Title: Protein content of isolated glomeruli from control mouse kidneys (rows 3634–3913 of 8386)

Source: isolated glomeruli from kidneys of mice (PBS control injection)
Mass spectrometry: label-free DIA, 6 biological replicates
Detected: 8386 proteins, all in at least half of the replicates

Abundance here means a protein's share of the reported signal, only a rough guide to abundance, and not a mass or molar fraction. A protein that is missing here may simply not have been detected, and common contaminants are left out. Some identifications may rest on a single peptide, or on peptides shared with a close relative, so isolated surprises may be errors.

Lrrc8a [Q80WG5]: 18 ppm; Gopc [Q8BH60]: 18 ppm; Cdkn1b [P46414]: 18 ppm; Pex14 [Q9R0A0]: 18 ppm; Ubr4 [A2AN08]: 18 ppm; Chordc1 [Q9D1P4]: 18 ppm; Gtpbp1 [O08582]: 18 ppm; Pcbp3 [P57722]: 18 ppm; Unc119b [Q8C4B4]: 18 ppm; Hsd3b3 [P26150]: 18 ppm; Dido1 [Q8C9B9]: 18 ppm; Yipf4 [Q8C407]: 18 ppm; Trir [Q9D735]: 18 ppm; Rab3ip [Q68EF0]: 18 ppm; Rfc4 [Q99J62]: 18 ppm; Gimap9 [G3X987]: 18 ppm; Atg12 [Q9CQY1]: 18 ppm; Sap130 [Q8BIH0]: 18 ppm; Them4 [Q3UUI3]: 18 ppm; Scamp1 [Q8K021]: 18 ppm; Nup58 [Q8R332]: 18 ppm; Rela [Q04207]: 18 ppm; Otub1 [Q7TQI3]: 18 ppm; Rpf2 [Q9JJ80]: 18 ppm; Exoc6b [A6H5Z3]: 18 ppm; Pigq [Q9QYT7]: 18 ppm; Kpna6 [O35345]: 18 ppm.
Prr15 [Q9D1T5]: 18 ppm; Aars2 [Q14CH7]: 18 ppm; Igkv14-126 [A0A075B5K0]: 18 ppm; Cops2 [P61202]: 18 ppm; Nln [Q91YP2]: 18 ppm; Atp8a1 [P70704]: 18 ppm; Hsd17b12 [O70503]: 18 ppm; Exoc5 [Q3TPX4]: 18 ppm; Abcb1a [P21447]: 18 ppm; Fnbp1 [Q80TY0]: 18 ppm; Stk10 [O55098]: 18 ppm; Golga3 [P55937]: 18 ppm; Irf2bpl [Q8K3X4]: 18 ppm; Nup188 [Q6ZQH8]: 18 ppm; Copg2 [Q9QXK3]: 18 ppm; Cast [P51125]: 18 ppm; Ankrd46 [Q8BTZ5]: 18 ppm; Fam120c [Q8C3F2]: 18 ppm; Antxr2 [Q6DFX2]: 18 ppm; Prkaca [P05132]: 18 ppm; Rnf181 [Q9CY62]: 18 ppm; Timm21 [Q8CCM6]: 18 ppm; Npepl1 [Q6NSR8]: 18 ppm; Gbf1 [Q6DFZ1]: 18 ppm; Efnb2 [P52800]: 18 ppm; Trnt1 [Q8K1J6]: 18 ppm; Dis3 [Q9CSH3]: 18 ppm.
Ppp6r3 [Q922D4]: 18 ppm; C2cd2 [E9Q3C1]: 18 ppm; Gng2 [P63213]: 18 ppm; Nans [Q99J77]: 18 ppm; Chchd10 [Q7TNL9]: 18 ppm; Arhgdib [Q61599]: 18 ppm; Parp9 [Q8CAS9]: 18 ppm; Slc25a46 [Q9CQS4]: 18 ppm; Ankfy1 [Q810B6]: 18 ppm; Eif2b4 [Q61749]: 18 ppm; Prl7c1 [Q9CRB5]: 18 ppm; Gcnt1 [Q09324]: 18 ppm; Pgam2 [O70250]: 18 ppm; Nup107 [Q8BH74]: 18 ppm; Impdh2 [P24547]: 18 ppm; Stag2 [O35638]: 18 ppm; Agap1 [Q8BXK8]: 18 ppm; Acss2 [Q9QXG4]: 18 ppm; Pdcd11 [Q6NS46]: 18 ppm; Slc4a1 [P04919]: 18 ppm; Gulp1 [Q8K2A1]: 18 ppm; Bloc1s5 [Q8R015]: 18 ppm; Stab1 [Q8R4Y4]: 18 ppm; Card10 [P58660]: 18 ppm; Cyth1 [Q9QX11]: 18 ppm; Trmu [Q9DAT5]: 18 ppm; Pfdn5 [Q9WU28]: 18 ppm.
Prrc1 [Q3UPH1]: 18 ppm; Gpx7 [Q99LJ6]: 18 ppm; Anks4b [Q8K3X6]: 18 ppm; Mgp [P19788]: 18 ppm; Arfip1 [G5E8V9]: 17 ppm; Rtf1 [A2AQ19]: 17 ppm; Fyn [P39688]: 17 ppm; MGI:2385132 [Q3TQI7]: 17 ppm; Slc47a1 [Q8K0H1]: 17 ppm; Slc22a22 [Q8R0S9]: 17 ppm; Odr4 [Q4PJX1]: 17 ppm; Ears2 [Q9CXJ1]: 17 ppm; Zbtb7a [O88939]: 17 ppm; Pafah1b3 [Q61205]: 17 ppm; Fbxl20 [Q9CZV8]: 17 ppm; Rsl24d1 [Q99L28]: 17 ppm; Cmtm4 [Q8CJ61]: 17 ppm; Gpam [Q61586]: 17 ppm; Pes1 [Q9EQ61]: 17 ppm; Zglp1 [Q1WG82]: 17 ppm; Gprc5c [Q8K3J9]: 17 ppm; Ghitm [Q91VC9]: 17 ppm; Wipf2 [Q6PEV3]: 17 ppm; Sipa1l1 [Q8C0T5]: 17 ppm; Arhgap28 [Q8BN58]: 17 ppm; Plaur [P35456]: 17 ppm; Casp8 [O89110]: 17 ppm.
Chchd1 [Q9CQA6]: 17 ppm; Mtres1 [Q9CQF4]: 17 ppm; Nox4 [Q9JHI8]: 17 ppm; Tstd3 [Q9D0B5]: 17 ppm; Ankib1 [Q6ZPS6]: 17 ppm; Dennd4c [A6H8H2]: 17 ppm; Cd40 [P27512]: 17 ppm; Gpt2 [Q8BGT5]: 17 ppm; Bles03 [Q8VD62]: 17 ppm; Pak1 [O88643]: 17 ppm; Dnajb4 [Q9D832]: 17 ppm; Znfx1 [Q8R151]: 17 ppm; Tp53bp1 [P70399]: 17 ppm; Sdhaf2 [Q8C6I2]: 17 ppm; Yipf3 [Q3UDR8]: 17 ppm; Polr2j [O08740]: 17 ppm; Nek7 [Q9ES74]: 17 ppm; Arfgap3 [Q9D8S3]: 17 ppm; Mrpl4 [Q9DCU6]: 17 ppm; Slc13a3 [Q91Y63]: 17 ppm; Ncald [Q91X97]: 17 ppm; Llgl1 [Q80Y17]: 17 ppm; Atp1a2 [Q6PIE5]: 17 ppm; Mcf2l [Q64096]: 17 ppm; Nek1 [P51954]: 17 ppm; Cbr2 [P08074]: 17 ppm; Bzw1 [Q9CQC6]: 17 ppm.
Ahdc1 [Q6PAL7]: 17 ppm; Jtb [O88824]: 17 ppm; Rabl3 [Q9D4V7]: 17 ppm; Prkab1 [Q9R078]: 17 ppm; Nde1 [Q9CZA6]: 17 ppm; Rftn1 [Q6A0D4]: 17 ppm; Adsl [P54822]: 17 ppm; Pex19 [Q8VCI5]: 17 ppm; Phc2 [Q9QWH1]: 17 ppm; Cyp2a4 [P15392]: 17 ppm; Gtf3c5 [Q8R2T8]: 17 ppm; Zfyve21 [Q8VCM3]: 17 ppm; Bloc1s3 [Q5U5M8]: 17 ppm; Nedd4l [Q8CFI0]: 17 ppm; Filip1l [Q6P6L0]: 17 ppm; Apob [E9Q414]: 17 ppm; Uchl5 [Q9WUP7]: 17 ppm; Hmg20a [Q9DC33]: 17 ppm; Dock5 [B2RY04]: 17 ppm; Sin3a [Q60520]: 17 ppm; Gnao1 [P18872]: 17 ppm; Sh3bp4 [Q921I6]: 17 ppm; Epc2 [Q8C0I4]: 17 ppm; Clasp1 [Q80TV8]: 17 ppm; Rhbdf2 [Q80WQ6]: 17 ppm; Bms1 [Q6PGF5]: 17 ppm; Pygb [Q8CI94]: 17 ppm.
Gde1 [Q9JL56]: 17 ppm; Nars2 [Q8BGV0]: 17 ppm; Exoc6 [Q8R313]: 17 ppm; Tmem126a [Q9D8Y1]: 17 ppm; Stmn1 [P54227]: 17 ppm; Bacc1 [Q9DCT6]: 17 ppm; Bptf [A2A654]: 17 ppm; Znf800 [Q0VEE6]: 17 ppm; Nipbl [Q6KCD5]: 17 ppm; Gpc1 [Q9QZF2]: 17 ppm; Pum3 [Q8BKS9]: 17 ppm; Miga2 [Q8BK03]: 17 ppm; Vps52 [Q8C754]: 17 ppm; Arhgap22 [Q8BL80]: 17 ppm; Mfap1a/Mfap1b [C0HKD8]: 17 ppm; Ralgapa1 [Q6GYP7]: 17 ppm; Pdzd11 [Q9CZG9]: 17 ppm; Adprs [Q8CG72]: 17 ppm; Ppp2ca [P63330]: 17 ppm; L1cam [P11627]: 17 ppm; Abcc4 [E9Q236]: 17 ppm; Mark3 [Q03141]: 17 ppm; Trappc1 [Q5NCF2]: 17 ppm; Ncbp2 [Q9CQ49]: 17 ppm; Ampd2 [Q9DBT5]: 17 ppm; Gna14 [P30677]: 17 ppm; Mrps12 [O35680]: 17 ppm.
Mib1 [Q80SY4]: 17 ppm; Vbp1 [P61759]: 17 ppm; Slc27a3 [O88561]: 17 ppm; Nck1 [Q99M51]: 17 ppm; Thoc5 [Q8BKT7]: 17 ppm; Otud4 [B2RRE7]: 17 ppm; Amotl1 [Q9D4H4]: 17 ppm; Ilvbl [Q8BU33]: 16 ppm; Ube4a [E9Q735]: 16 ppm; Parp4 [E9PYK3]: 16 ppm; Znrd2 [P56873]: 16 ppm; Rabgap1 [A2AWA9]: 16 ppm; Ppp1r21 [Q3TDD9]: 16 ppm; Fuom [Q8R2K1]: 16 ppm; Cstf1 [Q99LC2]: 16 ppm; Adpgk [Q8VDL4]: 16 ppm; Vps13a [Q5H8C4]: 16 ppm; Vrk3 [Q8K3G5]: 16 ppm; Pcna [P17918]: 16 ppm; Inpp5f [Q8CDA1]: 16 ppm; Sh3tc1 [G3X9F6]: 16 ppm; Hs3st6 [Q5GFD5]: 16 ppm; Ttc7a [Q8BGB2]: 16 ppm; Ugt2b38 [Q91WH2]: 16 ppm; Ildr1 [Q8CBR1]: 16 ppm; Emc7 [Q9EP72]: 16 ppm; Agpat2 [Q8K3K7]: 16 ppm.
Krt20 [Q9D312]: 16 ppm; Arhgap29 [Q8CGF1]: 16 ppm; Usp24 [B1AY13]: 16 ppm; Septin10 [Q8C650]: 16 ppm; Tmem258 [P61166]: 16 ppm; Poldip3 [Q8BG81]: 16 ppm; Tgfb1 [P04202]: 16 ppm; Bag1 [Q60739]: 16 ppm; Galnt3 [P70419]: 16 ppm; Trappc12 [Q8K2L8]: 16 ppm; Chd2 [E9PZM4]: 16 ppm; Pcyt2 [Q922E4]: 16 ppm; Cgref1 [Q8R1U2]: 16 ppm; Rrp12 [Q6P5B0]: 16 ppm; Gsdmd [Q9D8T2]: 16 ppm; Cert1 [Q9EQG9]: 16 ppm; Rdh16 [O54909]: 16 ppm; Hexim1 [Q8R409]: 16 ppm; Mta1 [Q8K4B0]: 16 ppm; Ints12 [Q9D168]: 16 ppm; Atxn2 [O70305]: 16 ppm; Rbx1 [P62878]: 16 ppm; Ap3m1 [Q9JKC8]: 16 ppm; Cracr2b [Q80ZJ8]: 16 ppm; Ankrd44 [B2RXR6]: 16 ppm; Mtif3 [Q9CZD5]: 16 ppm; Cnp [P16330]: 16 ppm.
Tmem245 [B1AZA5]: 16 ppm; Serpina5 [P70458]: 16 ppm; Ang [P21570]: 16 ppm; Ebag9 [Q9D0V7]: 16 ppm; Cryab [P23927]: 16 ppm; Ebf1 [Q07802]: 16 ppm; Dennd2b [Q924W7]: 16 ppm; Gak [Q99KY4]: 16 ppm; Xpo7 [Q9EPK7]: 16 ppm; Crtc3 [Q91X84]: 16 ppm; Nectin3 [Q9JLB9]: 16 ppm; Aldh3b1 [Q80VQ0]: 16 ppm; Pcnt [P48725]: 16 ppm; Mrps18c [Q8R2L5]: 16 ppm; Ddi2 [A2ADY9]: 16 ppm; Cog1 [Q9Z160]: 16 ppm; Sipa1l2 [Q80TE4]: 16 ppm; Usf2 [Q64705]: 16 ppm; Col6a5 [A6H584]: 16 ppm; Cdc42se2 [Q8BGH7]: 16 ppm; Exosc3 [Q7TQK4]: 16 ppm; Rpia [P47968]: 16 ppm; Meig1 [Q61845]: 16 ppm; Slc12a6 [Q924N4]: 16 ppm; Zmynd8 [A2A484]: 16 ppm; Psmd10 [Q9Z2X2]: 16 ppm; Nudt9 [Q8BVU5]: 16 ppm.
Ide [Q9JHR7]: 16 ppm; Acbd5 [Q5XG73]: 16 ppm; Serping1 [P97290]: 16 ppm; Pkn1 [P70268]: 16 ppm; Vta1 [Q9CR26]: 16 ppm; Vac14 [Q80WQ2]: 16 ppm; Psph [Q99LS3]: 16 ppm; Guf1 [Q8C3X4]: 16 ppm; Crnkl1 [P63154]: 16 ppm; Ppp3ca [P63328]: 16 ppm.